Proteins co-purifying with GFP-tagged liprin-α1 versus GFP alone in mouse MIN6 β cells at low glucose

Liprin-α1 is a scaffold protein of the neuronal presynaptic active zone, and in pancreatic β cells it clusters where the cells contact the capillary extracellular matrix, the site of insulin granule fusion. Mouse MIN6 insulinoma cells were infected with adenovirus expressing GFP-tagged liprin-α1 or GFP alone and kept for 2 h in low (2.8 mM, basal) glucose. GFP-containing complexes were then captured from cell lysates with anti-GFP nanobody beads. Proteins enriched over the GFP-only pull-down are candidate liprin-α1 interaction partners.

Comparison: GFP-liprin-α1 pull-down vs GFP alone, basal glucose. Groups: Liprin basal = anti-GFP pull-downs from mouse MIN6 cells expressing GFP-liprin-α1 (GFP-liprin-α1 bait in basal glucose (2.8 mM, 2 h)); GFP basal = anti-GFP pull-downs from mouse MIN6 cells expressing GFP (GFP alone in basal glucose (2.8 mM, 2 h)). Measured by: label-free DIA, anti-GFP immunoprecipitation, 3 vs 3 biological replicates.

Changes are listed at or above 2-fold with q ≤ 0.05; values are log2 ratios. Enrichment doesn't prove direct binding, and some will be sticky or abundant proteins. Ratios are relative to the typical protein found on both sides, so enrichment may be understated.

Of 571 proteins compared, 75 were enriched.

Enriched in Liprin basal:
  Ywhah – 14-3-3 protein eta [P68510]: +5.3, 2/2 agree
  Ywhab – 14-3-3 protein beta/alpha [Q9CQV8]: +5.3, 2/2 agree
  Ywhaq – 14-3-3 protein theta [P68254]: +4.6, 2/2 agree
  Ywhag – 14-3-3 protein gamma [P61982]: +4.0, 2/2 agree
  Ywhae – 14-3-3 protein epsilon [P62259]: +3.7, 3/3 agree
  Ywhaz – 14-3-3 protein zeta/delta [P63101]: +3.7, 3/3 agree

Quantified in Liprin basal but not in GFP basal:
  Ppfia2 – Liprin-alpha-2 [Q8BSS9]: 3/3 replicates
  Ppfia3 – Liprin-alpha-3 [P60469]: 3/3 replicates
  Ptprf – Receptor-type tyrosine-protein phosphatase F [A2A8L5]: 3/3 replicates
  Mtcl3 – Microtubule cross-linking factor 3 [Q6NZL0]: 3/3 replicates
  Ppp2r5c – Serine/threonine-protein phosphatase 2A 56 kDa regulatory subunit gamma isoform [Q60996]: 3/3 replicates
  Pcm1 – Pericentriolar material 1 protein [Q9R0L6]: 3/3 replicates
  Sntb2 – Beta-2-syntrophin [Q61235]: 3/3 replicates
  Cand1 – Cullin-associated NEDD8-dissociated protein 1 [Q6ZQ38]: 3/3 replicates
  Arhgef7 – Rho guanine nucleotide exchange factor 7 [Q9ES28]: 3/3 replicates
  Ppp2r2a – Serine/threonine-protein phosphatase 2A 55 kDa regulatory subunit B alpha isoform [Q6P1F6]: 3/3 replicates
  Git1 – ARF GTPase-activating protein GIT1 [Q68FF6]: 3/3 replicates
  Arhgdia – Rho GDP-dissociation inhibitor 1 [Q99PT1]: 3/3 replicates
  Esd – S-formylglutathione hydrolase [Q9R0P3]: 3/3 replicates
  Gpc4 – Glypican-4 [P51655]: 3/3 replicates
  Ptpn11 – Tyrosine-protein phosphatase non-receptor type 11 [P35235]: 3/3 replicates
  Gnb2 – Guanine nucleotide-binding protein G(I)/G(S)/G(T) subunit beta-2 [P62880]: 3/3 replicates
  Dynll1/Dynll2 – Dynein light chain 1, cytoplasmic [P63168]: 3/3 replicates
  Uqcrq – Cytochrome b-c1 complex subunit 8 [Q9CQ69]: 3/3 replicates
  Atp5pf – ATP synthase peripheral stalk subunit F6, mitochondrial [P97450]: 3/3 replicates
  Stub1 – E3 ubiquitin-protein ligase CHIP [Q9WUD1]: 3/3 replicates
  Ppfibp1 – Liprin-beta-1 [Q8C8U0]: 3/3 replicates
  Pspc1 – Paraspeckle component 1 [Q8R326]: 3/3 replicates
  Gnai2 – Guanine nucleotide-binding protein G(i) subunit alpha-2 [P08752]: 3/3 replicates
  Dtnb – Dystrobrevin beta [O70585]: 3/3 replicates
  Arpc2 – Actin-related protein 2/3 complex subunit 2 [Q9CVB6]: 3/3 replicates
  H2ac4/H2ac6/H2ac7/… – Histone H2A type 1-B [C0HKE1]: 3/3 replicates
  Psmb1 – Proteasome subunit beta type-1 [O09061]: 3/3 replicates
  Gpx4 – Phospholipid hydroperoxide glutathione peroxidase GPX4 [O70325]: 3/3 replicates
  Ptprs – Receptor-type tyrosine-protein phosphatase S [B0V2N1]: 3/3 replicates
  Ahcyl1 – S-adenosylhomocysteine hydrolase-like protein 1 [Q80SW1]: 3/3 replicates
  Mocs3 – Adenylyltransferase and sulfurtransferase MOCS3 [A2BDX3]: 3/3 replicates
  Actr3 – Actin-related protein 3 [Q99JY9]: 3/3 replicates
  Arglu1 – Arginine and glutamate-rich protein 1 [Q3UL36]: 3/3 replicates
  Myo6 – Unconventional myosin-VI [Q64331]: 3/3 replicates
  Vps35 – Vacuolar protein sorting-associated protein 35 [Q9EQH3]: 3/3 replicates
  Ppp2r2d – Serine/threonine-protein phosphatase 2A 55 kDa regulatory subunit B delta isoform [Q925E7]: 3/3 replicates
  Prc1 – Protein regulator of cytokinesis 1 [Q99K43]: 3/3 replicates
  Gnao1 – Guanine nucleotide-binding protein G(o) subunit alpha [P18872]: 3/3 replicates
  Snw1 – SNW domain-containing protein 1 [Q9CSN1]: 3/3 replicates
  Tmem109 – Voltage-gated monoatomic cation channel TMEM109 [Q3UBX0]: 3/3 replicates
  Grn – Progranulin [P28798]: 3/3 replicates
  Rpn2 – Dolichyl-diphosphooligosaccharide--protein glycosyltransferase subunit 2 [Q9DBG6]: 3/3 replicates
  Mtcl1 – Microtubule cross-linking factor 1 [Q3UHU5]: 3/3 replicates
  Pcsk1n – ProSAAS [Q9QXV0]: 3/3 replicates
  Cyb5b – Cytochrome b5 type B [Q9CQX2]: 3/3 replicates
  Utrn – Utrophin [E9Q6R7]: 3/3 replicates
  Grip2 – Glutamate receptor interacting protein 2 [E0CXS4]: 3/3 replicates
  Sh3gl1 – Endophilin-A2 [Q62419]: 3/3 replicates
  Spc25 – Kinetochore protein Spc25 [Q3UA16]: 3/3 replicates
  Timm50 – Mitochondrial import inner membrane translocase subunit TIM50 [Q9D880]: 3/3 replicates
  Ate1 – Arginyl-tRNA--protein transferase 1 [Q9Z2A5]: 3/3 replicates
  Tbl1xr1/Tbl1x – F-box-like/WD repeat-containing protein TBL1XR1 [Q8BHJ5]: 3/3 replicates
  Cdkn2c – Cyclin-dependent kinase 4 inhibitor C [Q60772]: 3/3 replicates
  Hsph1 – Heat shock protein 105 kDa [Q61699]: 3/3 replicates
  Aimp1 – Aminoacyl tRNA synthase complex-interacting multifunctional protein 1 [P31230]: 3/3 replicates
  Lman2 – Vesicular integral-membrane protein VIP36 [Q9DBH5]: 3/3 replicates
  Rpl28 – Large ribosomal subunit protein eL28 [P41105]: 3/3 replicates
  Uaca – Uveal autoantigen with coiled-coil domains and ankyrin repeats [Q8CGB3]: 3/3 replicates
  Nt5dc2 – 5'-nucleotidase domain containing 2 [A0A2I3BR81]: 3/3 replicates
  Mpc1 – Mitochondrial pyruvate carrier 1 [P63030]: 3/3 replicates
  Iqgap1 – Ras GTPase-activating-like protein IQGAP1 [Q9JKF1]: 3/3 replicates
  Pdcd6ip – Programmed cell death 6-interacting protein [Q9WU78]: 3/3 replicates
  Trmt2a – tRNA (uracil-5-)-methyltransferase homolog A [Q8BNV1]: 3/3 replicates
  Uqcrfs1 – Cytochrome b-c1 complex subunit Rieske, mitochondrial [Q9CR68]: 3/3 replicates
  Tubb6 – Tubulin beta-6 chain [Q922F4]: 3/3 replicates
  Dad1 – Dolichyl-diphosphooligosaccharide--protein glycosyltransferase subunit DAD1 [P61804]: 3/3 replicates
  Scarb2 – Lysosome membrane protein 2 [O35114]: 3/3 replicates
  Gfpt1 – Glutamine--fructose-6-phosphate aminotransferase [isomerizing] 1 [P47856]: 3/3 replicates
  Ccdc91 – Coiled-coil domain-containing protein 91 [Q9D8L5]: 3/3 replicates

Six 14-3-3 isoforms co-purify strongly with the bait, consistent with phosphorylation-dependent binding. Liprin-α2 and liprin-α3 were recovered alongside liprin-α1, as were the LAR-family receptor phosphatases PTPRF (LAR) and PTPRS, which bind the liprin SAM domains, and β2-syntrophin, a protein linked to insulin granules. Many proteins listed as found only with the bait were simply not detected in the GFP controls, so some low-abundance entries may still be nonspecific binders.